aotQ (Histidine/lysine/arginine/ornithine transport system permease protein HisQ), Pseudomonas aeruginosa [Q9I557]

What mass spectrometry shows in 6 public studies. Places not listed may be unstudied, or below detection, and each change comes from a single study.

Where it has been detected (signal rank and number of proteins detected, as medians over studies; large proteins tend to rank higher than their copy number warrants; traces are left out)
- cultured cells (Pseudomonas aeruginosa with Pseudomonas phage WCHPA-P1) — no. 910 of 3400 (1 study)
- cultured cells — no. 1800 of 3700 (4 studies, 1400 to 2200)
- cultured cells (Pseudomonas aeruginosa with Pseudomonas phage phiKZ) — no. 1900 of 3000 (2 studies, 1600 to 2200)

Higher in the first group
- carbenicillin (4 h) vs untreated 4 h control — Pseudomonas aeruginosa clinical isolate LESB58 grown in cation-adjusted Mueller-Hinton broth — 1.6x (n=4)